## tim-1 Protein timeless homolog in Caenorhabditis elegans

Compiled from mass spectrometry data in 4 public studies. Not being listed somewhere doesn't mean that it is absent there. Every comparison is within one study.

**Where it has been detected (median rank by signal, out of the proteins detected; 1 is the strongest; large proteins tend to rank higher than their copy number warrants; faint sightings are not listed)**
whole animal; rank 1900 of 6000 (1 study)
embryo; rank 1300 of 1900 (1 study)

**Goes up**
adult day 12 vs adult day 2, both control RNAi [whole adult Caenorhabditis elegans worms fed E. coli HT115]: 2.7-fold (n=5)
cisplatin (300 ug/ml, 6 h) vs untreated, in sek-1 mutants [1-day-old adult Caenorhabditis elegans sek-1 mutant worms]: 1.3-fold (n=4)

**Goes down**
tif-1A RNAi vs control RNAi at adult day 12 [whole adult Caenorhabditis elegans worms fed E. coli HT115]: 2.2-fold (n=5)